Title: SERINC5, Serine incorporator 5, Gallus gallus

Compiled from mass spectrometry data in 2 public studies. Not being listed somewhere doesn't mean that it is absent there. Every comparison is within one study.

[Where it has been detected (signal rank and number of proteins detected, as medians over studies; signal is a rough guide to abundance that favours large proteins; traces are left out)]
- brain [rank 2500 of 6300 (1 study)]

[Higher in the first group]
- day 15 vs day 1 of chondrogenic culture — chondrogenic micromass cultures from chicken embryonic limb bud chondroprogenitor cells — quantified only in Day 15 (n=3)
- day 6 vs day 1 of chondrogenic culture — chondrogenic micromass cultures from chicken embryonic limb bud chondroprogenitor cells — quantified only in Day 6 (n=3)